== PE 19:0_22:6 ==

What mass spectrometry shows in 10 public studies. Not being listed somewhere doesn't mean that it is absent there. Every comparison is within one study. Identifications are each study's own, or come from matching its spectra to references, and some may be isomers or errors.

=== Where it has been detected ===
• liver (Mus musculus); 4 studies
• heart (Mus musculus); 3 studies
• skeletal muscle (Danio rerio); 1 study
• adrenal gland (Mus musculus); 1 study
• brown adipose tissue (Mus musculus); 1 study
• kidney (Mus musculus); 1 study
• skeletal muscle (Mus musculus); 1 study
• small intestine (Mus musculus); 1 study
• liver tumor (Mus musculus); 1 study
• brain (Mus musculus); 1 study
• heart (Rattus norvegicus); 1 study

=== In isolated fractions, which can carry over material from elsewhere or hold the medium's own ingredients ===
• heart, mitochondria (Mus musculus); 1 study
• skeletal muscle, mitochondria (Mus musculus); 1 study